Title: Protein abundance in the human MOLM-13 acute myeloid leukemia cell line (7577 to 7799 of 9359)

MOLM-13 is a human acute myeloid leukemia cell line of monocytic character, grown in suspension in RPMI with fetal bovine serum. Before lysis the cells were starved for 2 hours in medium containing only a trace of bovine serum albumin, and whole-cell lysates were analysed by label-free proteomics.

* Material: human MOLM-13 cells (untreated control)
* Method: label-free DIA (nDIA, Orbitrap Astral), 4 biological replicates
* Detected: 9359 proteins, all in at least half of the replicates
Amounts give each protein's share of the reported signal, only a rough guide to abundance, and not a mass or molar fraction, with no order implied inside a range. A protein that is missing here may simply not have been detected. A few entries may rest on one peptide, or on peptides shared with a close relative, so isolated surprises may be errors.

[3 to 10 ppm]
* ABCD4
* ABHD3
* ABITRAM
* ADAMTSL4
* AGFG2
* AKIRIN2
* ALKBH8
* ALOX5
* AMMECR1L
* ANKRD46
* APBA3
* APBB2
* ARF1
* ATL1
* ATP23
* B9D1
* BCORL1
* BMPR1B
* BRF2
* C15orf39
* C1orf198
* C1orf43
* CAMKMT
* CBX6
* CBX7
* CCDC106
* CCDC71
* CCND3
* CCR1
* CD86
* CDC6
* CDK14
* CDKN1A
* CEBPZOS
* CENATAC
* CENPP
* CEP120
* CEP95
* CFAP410
* CHFR
* CLSTN1
* COQ10B
* CRLS1
* CRY2
* CSPP1
* CTTNBP2NL
* CYB561A3
* CYBRD1
* CYREN
* DAPP1
* DENND11
* DIRAS1
* DNAJB2
* DNLZ
* DOLK
* DONSON
* DPH7
* E2F3
* ELOF1
* EMC9
* EP400P1
* EPHB3
* ERN1
* EXT1
* FAAP100
* FAM86B2/FAM86B1
* FANCL
* FBH1
* FBXL17
* FBXO25
* FBXW5
* FCHO2
* FOSL1
* G2E3
* GAS7
* GGT7
* GLCCI1
* GOLGA8Q
* GPATCH2
* GSTM2
* GTF3A
* H2BK1
* HDAC9
* HEXD
* HSPG2
* IFIT1
* IFT172
* IFT20
* IKZF5
* INAVA
* INO80B
* IQCC
* ITGAX
* KANSL2
* KCNN1
* KCTD3
* KIAA0753
* KIF18A
* KIF21B
* KRT2
* LNX2
* LRP10
* MARCHF6
* MBTPS1
* MCOLN1
* MERTK
* METTL18
* MEX3B
* MEX3C
* MGAT5B
* MRAS
* MTNAP1
* MTRF1
* MTTP
* NEK6
* NFIL3
* NKIRAS1
* NXN
* ORM2
* ORMDL3
* OXLD1
* P2RX7
* PACC1
* PCGF3
* PCNX3
* PEX7
* PHF1
* PIGB
* PIK3C2B
* PIP4P2
* PKNOX2
* PKP4
* PLSCR3
* PNPLA4
* POLI
* POTEI
* PPM1D
* PPP1R13L
* PPP2CB
* PRDM15
* PRKAB2
* PROS1
* PRR14L
* PUSL1
* PWWP2B
* RANGRF
* RBL2
* RCBTB2
* RELB
* RENBP
* RET
* RFX2
* RGL2
* RINL
* RIT1
* RNF216
* RNF41
* RNLS
* RP9
* RPS6KC1
* RPUSD1
* RTP4
* SAPCD2
* SAV1
* SERPINI1
* SESN3
* SETD1B
* SFMBT2
* SHQ1
* SIK2
* SIRT7
* SLC25A16
* SLC35A3
* SLC35D1
* SLC38A7
* SLC41A3
* SLC44A2
* SLC9A2
* SLCO3A1
* SNAPC2
* SNAPC5
* SOS2
* SPATA2
* SPINT2
* SPOPL
* SUCNR1
* SUOX
* TBC1D10A
* TCF4
* TENT5A
* TET2
* TFE3
* TMEM154
* TMEM18
* TMEM181
* TMEM185B
* TMEM94
* TNK2
* TOPORS
* TPST2
* TRIM44
* TTC14
* TUBE1
* TYW3
* ULK1
* UNC13B
* UNC50
* VDR
* VPS54
* WDR20
* WSB1
* XK
* YDJC
* YY1AP1
* ZBED4
* ZCCHC10
* ZFYVE27
* ZNF330
* ZNF480
* ZNF589
* ZNF776
* ZNF8
* ZZZ3